**mrps-9 Small ribosomal subunit protein uS9m in Caenorhabditis elegans [P34388]**

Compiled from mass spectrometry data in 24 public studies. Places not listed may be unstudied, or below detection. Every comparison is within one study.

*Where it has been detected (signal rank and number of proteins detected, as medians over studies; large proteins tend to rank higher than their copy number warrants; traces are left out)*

  young adult; rank 1000 of 4900 (3 studies, 600 to 1200)
  whole animal; rank 1300 of 5000 (3 studies, 1100 to 1600)
  L4 larva; rank 1500 of 6000 (1 study)
  gonad; rank 1100 of 2500 (1 study)
  gravid adult; rank 1400 of 3400 (1 study)
  whole body; rank 1800 of 5100 (7 studies, 1200 to 2200)
  larva; rank 1500 of 3300 (1 study)
  whole organism; rank 1800 of 4500 (5 studies, 1600 to 2100)
  adult worm; rank 1400 of 2100 (1 study)
  intestine; rank 1500 of 2200 (1 study)
  dauer larva; rank 2000 of 3100 (1 study)

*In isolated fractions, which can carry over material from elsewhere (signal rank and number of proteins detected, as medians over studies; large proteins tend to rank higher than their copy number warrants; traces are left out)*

  whole animal, insoluble fraction; rank 1000 of 3900 (1 study)

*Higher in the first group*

  added Hsp16.2 vs no added chaperone, in insoluble fraction of lysate from non-synchronized hsp-17 deletion Caenorhabditis elegans heated at 37 °C: 7.3-fold (n=4)
  added Sip1 vs no added chaperone, in insoluble fraction of lysate from non-synchronized hsp-17 deletion Caenorhabditis elegans heated at 37 °C: 2.2-fold (n=4)

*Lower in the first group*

  adult day 10 vs adult day 1, in single whole adult Caenorhabditis elegans worms: 2.1-fold (n=10)
  adult day 5 vs adult day 1, in single whole adult Caenorhabditis elegans worms: 2.3-fold (n=11)
  added Hsp17 vs no added chaperone, in soluble fraction of lysate from non-synchronized hsp-17 deletion Caenorhabditis elegans heated at 37 °C: 1.8-fold (n=4)
  day 5 vs day 1 of adulthood, wild type, in whole adult C. elegans worms: 1.7-fold (n=4)
  day 15 vs day 1 of adulthood, wild type, in whole adult C. elegans worms: 2-fold (n=4)
  adult day 12 vs adult day 2, both control RNAi, in whole adult Caenorhabditis elegans worms fed E. coli HT115: 1.5-fold (n=5)

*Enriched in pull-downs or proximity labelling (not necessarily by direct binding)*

  UV-crosslinked vs non-crosslinked oligo(dT) capture, vhl-1(ok161) mutant, in oligo(dT) pull-downs from young adult vhl-1(ok161) mutant Caenorhabditis elegans worms: 18-fold (n=2)

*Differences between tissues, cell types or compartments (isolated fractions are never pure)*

  gonad vs intestine, single-worm tissue, in Caenorhabditis elegans: 3-fold higher (n=6)